Title: 3-Hydroxydodecanoic acid

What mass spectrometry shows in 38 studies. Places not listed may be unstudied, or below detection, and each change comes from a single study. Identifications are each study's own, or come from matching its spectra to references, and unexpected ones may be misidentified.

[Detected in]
  blood plasma (Homo sapiens)	11 studies
  blood serum (Mus musculus)	5 studies
  blood serum (Homo sapiens)	4 studies
  blood plasma (Mus musculus)	3 studies
  feces (Homo sapiens)	2 studies
  cecal contents (Mus musculus)	2 studies
  right ventricle (Rattus norvegicus)	2 studies
  skeletal muscle (Bos taurus)	1 study
  blood serum (Homo sapiens with Plasmodium falciparum)	1 study
  liver (Homo sapiens)	1 study
  fallopian tube epithelial cells (Homo sapiens)	1 study
  ovarian cancer cells (Homo sapiens)	1 study
  clear cell renal cell carcinoma (Homo sapiens)	1 study
  kidney (Homo sapiens)	1 study
  cecal contents (Mus musculus with Clostridioides difficile)	1 study
  lung (Mus musculus)	1 study
  blood plasma (Mus musculus with Plasmodium chabaudi)	1 study
  hippocampus (Mus musculus)	1 study
  hypothalamus (Mus musculus)	1 study
  medulla (Mus musculus)	1 study
  midbrain (Mus musculus)	1 study
  olfactory bulb (Mus musculus)	1 study
  pons (Mus musculus)	1 study
  thalamus (Mus musculus)	1 study
  basal ganglia (Mus musculus)	1 study
  cultured kidney cells (Mus musculus)	1 study
  heart (Mus musculus)	1 study
  gastrocnemius muscle (Mus musculus)	1 study
  blood plasma (Rattus norvegicus)	1 study
  feces (microbial community with Homo sapiens)	1 study

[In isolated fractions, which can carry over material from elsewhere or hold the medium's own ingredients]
  cultured cells, culture medium (Eggerthella lenta)	1 study

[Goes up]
  lung tissue of adult male C57BL/6J mice | ozone vs air, both on control water | 1.8x (n=8)
  right ventricular free wall of adult male rats | monocrotaline with vehicle vs control | 1.8x (n=10)

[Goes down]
  blood plasma of female LDLr-/- mice | trifluoroacetate vs PBS vehicle | 1.6x (n=10)